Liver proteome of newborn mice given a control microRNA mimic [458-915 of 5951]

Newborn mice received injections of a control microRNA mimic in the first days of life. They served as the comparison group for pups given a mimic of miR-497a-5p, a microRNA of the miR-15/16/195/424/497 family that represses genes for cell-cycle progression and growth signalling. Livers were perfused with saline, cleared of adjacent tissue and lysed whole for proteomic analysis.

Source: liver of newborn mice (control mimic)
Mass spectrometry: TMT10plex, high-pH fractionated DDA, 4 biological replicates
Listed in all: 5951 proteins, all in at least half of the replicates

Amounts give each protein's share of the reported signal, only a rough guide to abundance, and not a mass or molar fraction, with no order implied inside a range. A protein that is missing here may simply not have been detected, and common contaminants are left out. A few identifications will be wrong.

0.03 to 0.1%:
Gene,Protein
Aadac,Arylacetamide deacetylase
Abat,"4-aminobutyrate aminotransferase, mitochondrial"
Abcb11,Bile salt export pump
Abce1,ATP-binding cassette sub-family E member 1
Abcf1,ATP-binding cassette sub-family F member 1
Acaa1b,"3-ketoacyl-CoA thiolase B, peroxisomal"
Acox2,Peroxisomal acyl-coenzyme A oxidase 2
Afg3l2,Mitochondrial inner membrane m-AAA protease component AFG3L2
Agxt,Alanine--glyoxylate aminotransferase
Agxt2,"Alanine--glyoxylate aminotransferase 2, mitochondrial"
Ak3,"GTP:AMP phosphotransferase AK3, mitochondrial"
Akr1c14,3-alpha-hydroxysteroid dehydrogenase type 1
Akr7a2,Aflatoxin B1 aldehyde reductase member 2
Alcam,CD166 antigen
Aldh5a1,"Succinate-semialdehyde dehydrogenase, mitochondrial"
Aldh8a1,2-aminomuconic semialdehyde dehydrogenase
Amacr,Alpha-methylacyl-CoA racemase
Anp32a,Acidic leucine-rich nuclear phosphoprotein 32 family member A
Anxa7,Annexin A7
Apeh,Acylamino-acid-releasing enzyme
Apoa4,Apolipoprotein A-IV
Arfgap2,ADP-ribosylation factor GTPase-activating protein 2
Arhgdia,Rho GDP-dissociation inhibitor 1
Asph,Aspartyl/asparaginyl beta-hydroxylase
Atad3a,ATPase family AAA domain-containing protein 3A
Atic,Bifunctional purine biosynthesis protein ATIC
Atp2a2,Sarcoplasmic/endoplasmic reticulum calcium ATPase 2
Atp5me,"ATP synthase F(0) complex subunit e, mitochondrial"
Atp5pb,"ATP synthase peripheral stalk subunit b, mitochondrial"
Atp6v1a,V-type proton ATPase catalytic subunit A
Atp6v1b2,"V-type proton ATPase subunit B, brain isoform"
Bckdha,"2-oxoisovalerate dehydrogenase subunit alpha, mitochondrial"
Blvrb,Flavin reductase (NADPH)
Bphl,Serine hydrolase BPHL
Bsg,Basigin
Btf3,Transcription factor BTF3
C4b,Complement C4-B
Ca2,Carbonic anhydrase 2
Ca3,Carbonic anhydrase 3
Caprin1,Caprin-1
Cars1,"Cysteine--tRNA ligase, cytoplasmic"
Cbs,Cystathionine beta-synthase
Ces1,Liver carboxylesterase 1
Ces2a,Pyrethroid hydrolase Ces2a
Cfb,Complement factor B
Cgn,Cingulin
Chchd3,MICOS complex subunit Mic19
Chd4,Chromodomain-helicase-DNA-binding protein 4
Clec4f,C-type lectin domain family 4 member F
Col6a1,Collagen alpha-1(VI) chain
Copb1,Coatomer subunit beta
Copb2,Coatomer subunit beta'
Coro1b,Coronin-1B
Coro1c,Coronin-1C
Cox6b1,Cytochrome c oxidase subunit 6B1
Cpox,"Oxygen-dependent coproporphyrinogen-III oxidase, mitochondrial"
Crat,Carnitine O-acetyltransferase
Csde1,Cold shock domain-containing protein E1
Ctnna1,Catenin alpha-1
Ctsb,Cathepsin B
Ctsz,Cathepsin Z
Cttn,Src substrate cortactin
Cul1,Cullin-1
Cyp2c37,Cytochrome P450 2C37
Cyp4a14,Cytochrome P450 4A14
Ddost,Dolichyl-diphosphooligosaccharide--protein glycosyltransferase 48 kDa subunit
Ddx21,Nucleolar RNA helicase 2
Ddx39b,Spliceosome RNA helicase Ddx39b
Decr2,"Peroxisomal 2,4-dienoyl-CoA reductase [(3E)-enoyl-CoA-producing]"
Dek,Protein DEK
Des,Desmin
Dhfr,Dihydrofolate reductase
Dhrs4,Dehydrogenase/reductase SDR family member 4
Dhx15,ATP-dependent RNA helicase DHX15
Dnajc3,DnaJ homolog subfamily C member 3
Dnm2,Dynamin-2
Dpp3,Dipeptidyl peptidase 3
Dpp4,Dipeptidyl peptidase 4
Dpyd,Dihydropyrimidine dehydrogenase [NADP(+)]
Dpysl2,Dihydropyrimidinase-related protein 2
Eif2a,Eukaryotic translation initiation factor 2A
Eif2s2,Eukaryotic translation initiation factor 2 subunit 2
Eif3b,Eukaryotic translation initiation factor 3 subunit B
Eif3d,Eukaryotic translation initiation factor 3 subunit D
Eif4b,Eukaryotic translation initiation factor 4B
Eif4h,Eukaryotic translation initiation factor 4H
Eif5b,Eukaryotic translation initiation factor 5B
Erap1,Endoplasmic reticulum aminopeptidase 1
Erp44,Endoplasmic reticulum resident protein 44
Fbl,rRNA 2'-O-methyltransferase fibrillarin
Fdps,Farnesyl pyrophosphate synthase
Fech,"Ferrochelatase, mitochondrial"
Fermt2,Fermitin family homolog 2
Fgb,Fibrinogen beta chain
Fkbp3,Peptidyl-prolyl cis-trans isomerase FKBP3
Fkbp4,Peptidyl-prolyl cis-trans isomerase FKBP4
Fkbp5,Peptidyl-prolyl cis-trans isomerase FKBP5
G6pdx,Glucose-6-phosphate 1-dehydrogenase X
Galk1,Galactokinase
Gatd3,"Glutamine amidotransferase-like class 1 domain-containing protein 3, mitochondrial"
Gk,Glycerol kinase
Gm4952,Glycine N-acyltransferase-like protein
Gmps,GMP synthase [glutamine-hydrolyzing]
Grhpr,Glyoxylate reductase/hydroxypyruvate reductase
Grpel1,"GrpE protein homolog 1, mitochondrial"
Gspt1,Eukaryotic peptide chain release factor GTP-binding subunit ERF3A
Gsr,"Glutathione reductase, mitochondrial"
Gss,Glutathione synthetase
Gsto1,Glutathione S-transferase omega-1
Gys2,"Glycogen [starch] synthase, liver"
Haao,"3-hydroxyanthranilate 3,4-dioxygenase"
Hacl1,2-hydroxyacyl-CoA lyase 1
Hdgf,Hepatoma-derived growth factor
Hexb,Beta-hexosaminidase subunit beta
Hip1r,Huntingtin-interacting protein 1-related protein
Hist2h2aa1,Histone H2A type 2-A
Hmgcl,"Hydroxymethylglutaryl-CoA lyase, mitochondrial"
Hmgn2,Non-histone chromosomal protein HMG-17
Hnrnpa1,Heterogeneous nuclear ribonucleoprotein A1
Hnrnpdl,Heterogeneous nuclear ribonucleoprotein D-like
Hnrnph1,Heterogeneous nuclear ribonucleoprotein H
Hnrnpl,Heterogeneous nuclear ribonucleoprotein L
Hnrnpul2,Heterogeneous nuclear ribonucleoprotein U-like protein 2
Hp1bp3,Heterochromatin protein 1-binding protein 3
Hsd17b10,3-hydroxyacyl-CoA dehydrogenase type-2
Hsd17b2,Estradiol 17-beta-dehydrogenase 2
Hsdl2,Hydroxysteroid dehydrogenase-like protein 2
Iars1,"Isoleucine--tRNA ligase, cytoplasmic"
Iars2,"Isoleucine--tRNA ligase, mitochondrial"
Ide,Insulin-degrading enzyme
Ifi47,GTP-binding protein
Igf2bp1,Insulin-like growth factor 2 mRNA-binding protein 1
Igtp,Immunity-related GTPase family M protein 3
Iigp1,Interferon-inducible GTPase 1
Ilk,Scaffold protein ILK
Iqgap1,Ras GTPase-activating-like protein IQGAP1
Itgb2,Integrin beta-2
Itih2,Inter-alpha-trypsin inhibitor heavy chain H2
Ivd,"Isovaleryl-CoA dehydrogenase, mitochondrial"
Kars1,Lysine--tRNA ligase
Kif13b,Kinesin family member 13B
Kng1,Kininogen-1
Kpnb1,Importin subunit beta-1
Ktn1,Kinectin
Kyat3,Kynurenine--oxoglutarate transaminase 3
Lamc1,Laminin subunit gamma-1
Lasp1,LIM and SH3 domain protein 1
Lbr,Delta(14)-sterol reductase LBR
Lima1,LIM domain and actin-binding protein 1
Lmnb2,Lamin-B2
Lrrc59,Leucine-rich repeat-containing protein 59
Lss,Lanosterol synthase
Ltf,Lactotransferrin
M6pr,Cation-dependent mannose-6-phosphate receptor
Mars1,"Methionine--tRNA ligase, cytoplasmic"
Mia3,Transport and Golgi organization protein 1 homolog
Mpo,Myeloperoxidase
Mrc1,Macrophage mannose receptor 1
Mta2,Metastasis-associated protein MTA2
Mthfd1l,"Monofunctional C1-tetrahydrofolate synthase, mitochondrial"
Myh7,Myosin-7
Myl12b,Myosin regulatory light chain 12B
Naa15,"N-alpha-acetyltransferase 15, NatA auxiliary subunit"
Nars1,"Asparagine--tRNA ligase, cytoplasmic"
Ndufv1,"NADH dehydrogenase [ubiquinone] flavoprotein 1, mitochondrial"
Neb,Nebulin
Nedd4,E3 ubiquitin-protein ligase NEDD4
Niban1,Protein Niban 1
Nomo1,BOS complex subunit NOMO1
Nudc,Nuclear migration protein nudC
Nup93,Nuclear pore complex protein Nup93
Papss2,Bifunctional 3'-phosphoadenosine 5'-phosphosulfate synthase 2
Park7,Parkinson disease protein 7 homolog
Parp1,Poly [ADP-ribose] polymerase 1
Pbld1,Phenazine biosynthesis-like domain-containing protein 1
Pcbp1,Poly(rC)-binding protein 1
Pcca,"Propionyl-CoA carboxylase alpha chain, mitochondrial"
Pctp,Phosphatidylcholine transfer protein
Pcyt1a,Choline-phosphate cytidylyltransferase A
Pcyt2,Ethanolamine-phosphate cytidylyltransferase
Pdia5,Protein disulfide-isomerase A5
Pecr,Peroxisomal trans-2-enoyl-CoA reductase
Pfkl,"ATP-dependent 6-phosphofructokinase, liver type"
Pgd,"6-phosphogluconate dehydrogenase, decarboxylating"
Picalm,Phosphatidylinositol-binding clathrin assembly protein
Pitrm1,"Presequence protease, mitochondrial"
Pnn,Pinin
Pnp,Purine nucleoside phosphorylase
Pon1,Serum paraoxonase/arylesterase 1
Ppa1,Inorganic pyrophosphatase
Ppp2r1a,Serine/threonine-protein phosphatase 2A 65 kDa regulatory subunit A alpha isoform
Prdx5,"Peroxiredoxin-5, mitochondrial"
Prdx6,Peroxiredoxin-6
Prkar1a,cAMP-dependent protein kinase type I-alpha regulatory subunit
Prkcsh,Glucosidase 2 subunit beta
Prpf8,Pre-mRNA-processing-splicing factor 8
Prxl2a,Peroxiredoxin-like 2A
Psma2,Proteasome subunit alpha type-2
Psma3,Proteasome subunit alpha type-3
Psma4,Proteasome subunit alpha type-4
Psma6,Proteasome subunit alpha type-6
Psmb1,Proteasome subunit beta type-1
Psmc1,26S proteasome regulatory subunit 4
Psmc3,26S proteasome regulatory subunit 6A
Psmc4,26S proteasome regulatory subunit 6B
Psmc6,26S proteasome regulatory subunit 10B
Psmd6,26S proteasome non-ATPase regulatory subunit 6
Psme2,Proteasome activator complex subunit 2
Ptpn6,Tyrosine-protein phosphatase non-receptor type 6
Pzp,Pregnancy zone protein
Qars1,Glutamine--tRNA ligase
Rack1,Small ribosomal subunit protein RACK1
Raly,RNA-binding protein Raly
Rap1b,Ras-related protein Rap-1b
Rcc2,Protein RCC2
Rdh11,Retinol dehydrogenase 11
Retsat,"All-trans-retinol 13,14-reductase"
Rpa1,Replication protein A 70 kDa DNA-binding subunit
Rpl10,Large ribosomal subunit protein uL16
Rpl14,Large ribosomal subunit protein eL14
Rpl17,Large ribosomal subunit protein uL22
Rpl18a,Large ribosomal subunit protein eL20
Rpl29,Large ribosomal subunit protein eL29
Rpl30,Large ribosomal subunit protein eL30
Rpl32,Large ribosomal subunit protein eL32
Rpn2,Dolichyl-diphosphooligosaccharide--protein glycosyltransferase subunit 2
Rps17,Small ribosomal subunit protein eS17
Rps21,Small ribosomal subunit protein eS21
Rps25,Small ribosomal subunit protein eS25
Rps26,Small ribosomal subunit protein eS26
Rps27,Small ribosomal subunit protein eS27
Rps28,Small ribosomal subunit protein eS28
Rps29,Small ribosomal subunit protein uS14
Sacm1l,Phosphatidylinositol-3-phosphatase SAC1
Sbds,Ribosome maturation protein SBDS
Sec23a,Protein transport protein Sec23A
Sec61a1,Protein transport protein Sec61 subunit alpha isoform 1
Sec62,Translocation protein SEC62
Serbp1,SERPINE1 mRNA-binding protein 1
Serpinc1,Antithrombin-III
Serpinh1,Serpin H1
Sf3b2,Splicing factor 3B subunit 2
Sf3b3,Splicing factor 3B subunit 3
Sh3gl1,Endophilin-A2
Slc25a20,Mitochondrial carnitine/acylcarnitine carrier protein
Slc25a3,Solute carrier family 25 member 3
Slk,STE20-like serine/threonine-protein kinase
Smarca5,SWI/SNF-related matrix-associated actin-dependent regulator of chromatin subfamily A member 5
Smc2,Structural maintenance of chromosomes protein 2
Smc4,Structural maintenance of chromosomes protein 4
Snrnp70,U1 small nuclear ribonucleoprotein 70 kDa
Sntb1,Beta-1-syntrophin
Snu13,NHP2-like protein 1
Snx5,Sorting nexin-5
Spcs2,Signal peptidase complex subunit 2
Srp68,Signal recognition particle subunit SRP68
Srp72,Signal recognition particle subunit SRP72
Srrm2,Serine/arginine repetitive matrix protein 2
Srrt,Serrate RNA effector molecule homolog
Srsf6,Serine/arginine-rich splicing factor 6
Stab2,Stabilin-2
Stfa1,Stefin-1
Stmn1,Stathmin
Stt3b,Dolichyl-diphosphooligosaccharide--protein glycosyltransferase subunit STT3B
Suclg1,"Succinate--CoA ligase [ADP/GDP-forming] subunit alpha, mitochondrial"
Suox,"Sulfite oxidase, mitochondrial"
Taok3,Serine/threonine-protein kinase TAO3
Tcp1,T-complex protein 1 subunit alpha
Tfam,"Transcription factor A, mitochondrial"
Tfrc,Transferrin receptor protein 1
Timm44,Mitochondrial import inner membrane translocase subunit TIM44
Tjp1,Tight junction protein 1
Tmed10,Transmembrane emp24 domain-containing protein 10
Tnc,Tenascin
Top1,DNA topoisomerase 1
Top2b,DNA topoisomerase 2-beta
Tpm3-rs7,"Tropomyosin 3, related sequence 7"
Tpm4,Tropomyosin alpha-4 chain
Tpp2,Tripeptidyl-peptidase 2
Tpt1,Translationally-controlled tumor protein
Trap1,"Heat shock protein 75 kDa, mitochondrial"
Trim28,Transcription intermediary factor 1-beta
Tuba1c,Tubulin alpha-1C chain
Txnrd1,"Thioredoxin reductase 1, cytoplasmic"
Upf1,Regulator of nonsense transcripts 1
Uqcrb,Cytochrome b-c1 complex subunit 7
Uqcrfs1,"Cytochrome b-c1 complex subunit Rieske, mitochondrial"
Uqcrq,Cytochrome b-c1 complex subunit 8
Vapa,Vesicle-associated membrane protein-associated protein A
Vdac1,Non-selective voltage-gated ion channel VDAC1
Yars1,"Tyrosine--tRNA ligase, cytoplasmic"
Ywhah,14-3-3 protein eta
Ywhaz,14-3-3 protein zeta/delta

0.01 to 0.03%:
Gene name,Protein name
Aadat,"Kynurenine/alpha-aminoadipate aminotransferase, mitochondrial"
Abcb4,Phosphatidylcholine translocator ABCB4
Abcc2,ATP-binding cassette sub-family C member 2
Acad9,"Complex I assembly factor ACAD9, mitochondrial"
Acot2,"Acyl-coenzyme A thioesterase 2, mitochondrial"
Acsf2,"Medium-chain acyl-CoA ligase ACSF2, mitochondrial"
Ahsg,Alpha-2-HS-glycoprotein
Aimp1,Aminoacyl tRNA synthase complex-interacting multifunctional protein 1
Akr1b1,Aldo-keto reductase family 1 member B1
Akr1c13,Aldo-keto reductase family 1 member C13
Akr1c19,"Aldo-keto reductase family 1, member C19"
Amy2a5,Pancreatic alpha-amylase 2a5
Ank1,Ankyrin-1
Anpep,Aminopeptidase N
Anxa11,Annexin A11
Aox3,Aldehyde oxidase 3
Ap1g1,AP-1 complex subunit gamma-1
Arpc1b,Actin-related protein 2/3 complex subunit 1B
Arpc4,Actin-related protein 2/3 complex subunit 4
Atp13a1,Endoplasmic reticulum transmembrane helix translocase
Atp2a1,Sarcoplasmic/endoplasmic reticulum calcium ATPase 1
Atp2b1,Plasma membrane calcium-transporting ATPase 1
Atp5pd,"ATP synthase peripheral stalk subunit d, mitochondrial"
Bbox1,Gamma-butyrobetaine dioxygenase
Bub3,Mitotic checkpoint protein BUB3
Cdc37,Hsp90 co-chaperone Cdc37
Ces2e,Pyrethroid hydrolase Ces2e
Clpx,"ATP-dependent clpX-like chaperone, mitochondrial"
Cmbl,Carboxymethylenebutenolidase homolog
Col1a2,Collagen alpha-2(I) chain
Coro1a,Coronin-1A
Cs,"Citrate synthase, mitochondrial"
Cse1l,Exportin-2
Ctnnb1,Catenin beta-1
Cyb5r3,NADH-cytochrome b5 reductase 3
Cyp2c23,Cytochrome P450 2C44
Cyp4a10,Cytochrome P450 4A10
Cyp51a1,Lanosterol 14-alpha demethylase
Dbi,Acyl-CoA-binding protein
Dbnl,Drebrin-like protein
Dctn1,Dynactin subunit 1
Ddx46,Probable ATP-dependent RNA helicase DDX46
Dnaja1,DnaJ homolog subfamily A member 1
Dnmt1,DNA (cytosine-5)-methyltransferase 1
Dstn,Destrin
Echdc3,"Enoyl-CoA hydratase domain-containing protein 3, mitochondrial"
Eci1,"Enoyl-CoA delta isomerase 1, mitochondrial"
Edf1,Endothelial differentiation-related factor 1
Ehd1,EH domain-containing protein 1
Eif2s1,Eukaryotic translation initiation factor 2 subunit 1
Eif3g,Eukaryotic translation initiation factor 3 subunit G
Eif3h,Eukaryotic translation initiation factor 3 subunit H
Elavl1,ELAV-like protein 1
FAM120A,Constitutive coactivator of PPAR-gamma-like protein 1
Farsb,Phenylalanine--tRNA ligase beta subunit
Fermt3,Fermitin family homolog 3
Fmo5,Flavin-containing monooxygenase 5
Fus,RNA-binding protein FUS
Gars1,Glycine--tRNA ligase
Gcdh,"Glutaryl-CoA dehydrogenase, mitochondrial"
Ggcx,Vitamin K-dependent gamma-carboxylase
Gldc,"Glycine dehydrogenase (decarboxylating), mitochondrial"
Glg1,Golgi apparatus protein 1
Gnb1,Guanine nucleotide-binding protein G(I)/G(S)/G(T) subunit beta-1
Gnmt,Glycine N-methyltransferase
Gstz1,Maleylacetoacetate isomerase
Hcfc1,Host cell factor 1
Hibch,"3-hydroxyisobutyryl-CoA hydrolase, mitochondrial"
Hmbs,Porphobilinogen deaminase
Hp,Haptoglobin
Hpx,Hemopexin
Hsd17b11,Estradiol 17-beta-dehydrogenase 11
Hsd3b1,3 beta-hydroxysteroid dehydrogenase/Delta 5-->4-isomerase type 1
Hsd3b3,3 beta-hydroxysteroid dehydrogenase/Delta 5-->4-isomerase type 3
Idh3a,"Isocitrate dehydrogenase [NAD] subunit alpha, mitochondrial"
Irgm1,Immunity-related GTPase family M protein 1
Itgb1,Integrin beta-1
Itih1,Inter-alpha-trypsin inhibitor heavy chain H1
Kif5b,Kinesin-1 heavy chain
Larp1,La-related protein 1
Lig1,DNA ligase 1
Luc7l2,Putative RNA-binding protein Luc7-like 2
Map4,Microtubule-associated protein 4
Mapk1,Mitogen-activated protein kinase 1
Mccc1,"Methylcrotonoyl-CoA carboxylase subunit alpha, mitochondrial"
Mcm7,DNA replication licensing factor MCM7
Mia2,Melanoma inhibitory activity protein 2
Mmut,"Methylmalonyl-CoA mutase, mitochondrial"
Mvp,Major vault protein
Myh1,Myosin-1
Myh11,Myosin-11
Myh3,Myosin-3
Myl6,Myosin light polypeptide 6
Ndufa10,"NADH dehydrogenase [ubiquinone] 1 alpha subcomplex subunit 10, mitochondrial"
Ndufa8,NADH dehydrogenase [ubiquinone] 1 alpha subcomplex subunit 8
Ndufa9,"NADH dehydrogenase [ubiquinone] 1 alpha subcomplex subunit 9, mitochondrial"
Ngp,Neutrophilic granule protein
Nop56,Nucleolar protein 56
Nup155,Nuclear pore complex protein Nup155
Ola1,Obg-like ATPase 1
Opa1,"Dynamin-like GTPase OPA1, mitochondrial"
Pacsin2,Protein kinase C and casein kinase substrate in neurons protein 2
Pccb,"Propionyl-CoA carboxylase beta chain, mitochondrial"
Pcyox1,Prenylcysteine oxidase 1
Pdap1,28 kDa heat- and acid-stable phosphoprotein
Pdha1,"Pyruvate dehydrogenase E1 component subunit alpha, somatic form, mitochondrial"
Pds5b,Sister chromatid cohesion protein PDS5 homolog B
Phgdh,D-3-phosphoglycerate dehydrogenase
Plaa,Phospholipase A-2-activating protein
Pnliprp1,Inactive pancreatic lipase-related protein 1
Ppid,Peptidyl-prolyl cis-trans isomerase D
Prep,Prolyl endopeptidase
Prpf19,Pre-mRNA-processing factor 19
Prpf6,Pre-mRNA-processing factor 6
Psmd12,26S proteasome non-ATPase regulatory subunit 12
Psmd13,26S proteasome non-ATPase regulatory subunit 13
Psme1,Proteasome activator complex subunit 1
Qprt,Nicotinate-nucleotide pyrophosphorylase [carboxylating]
Rab7a,Ras-related protein Rab-7a
Ranbp1,Ran-specific GTPase-activating protein
Rbp2,Retinol-binding protein 2
Rhog,Rho-related GTP-binding protein RhoG
Rpl37,Large ribosomal subunit protein eL37
Rpl38,Large ribosomal subunit protein eL38
Rps23,Small ribosomal subunit protein uS12
Rrm1,Ribonucleoside-diphosphate reductase large subunit
Rtcb,RNA-splicing ligase RtcB homolog
Ruvbl2,RuvB-like 2
Scly,Selenocysteine lyase
Sec24c,"Sec24-related gene family, member C (S. cerevisiae)"
Serpina1d,Alpha-1-antitrypsin 1-4
Sf3a1,Splicing factor 3A subunit 1
Sf3b1,Splicing factor 3B subunit 1
Sgpl1,Sphingosine-1-phosphate lyase 1
Slc25a11,Mitochondrial 2-oxoglutarate/malate carrier protein
Slc25a22,Mitochondrial glutamate carrier 1
Slc2a2,"Solute carrier family 2, facilitated glucose transporter member 2"
Slc37a4,"Solute carrier family 37 (glucose-6-phosphate transporter), member 4"
Snrpd2,Small nuclear ribonucleoprotein Sm D2
Snx6,Sorting nexin-6
Sptbn2,Spectrin beta chain
Srp54,Signal recognition particle subunit SRP54
Srsf7,Serine/arginine-rich splicing factor 7
St13,Hsc70-interacting protein
Stat3,Signal transducer and activator of transcription 3
Stom,Stomatin
Supt16h,FACT complex subunit SPT16
Supt5h,Transcription elongation factor SPT5
Svil,Supervillin
Tagln2,Transgelin-2
Tjp2,Tight junction protein 2
Tubb4b,Tubulin beta-4B chain
Uba2,SUMO-activating enzyme subunit 2
Ube2l3,Ubiquitin-conjugating enzyme E2 L3
Ube2m,NEDD8-conjugating enzyme Ubc12
Ube2v1,Ubiquitin-conjugating enzyme E2 variant 1
Ubr4,E3 ubiquitin-protein ligase UBR4
Ugt2b34,UDP-glucuronosyltransferase
Umps,Uridine 5'-monophosphate synthase
Usp5,Ubiquitin carboxyl-terminal hydrolase 5
Utrn,Utrophin
Vapb,Vesicle-associated membrane protein-associated protein B
Vdac2,Non-selective voltage-gated ion channel VDAC2
Ywhaq,14-3-3 protein theta
Zc3hav1,Zinc finger CCCH-type antiviral protein 1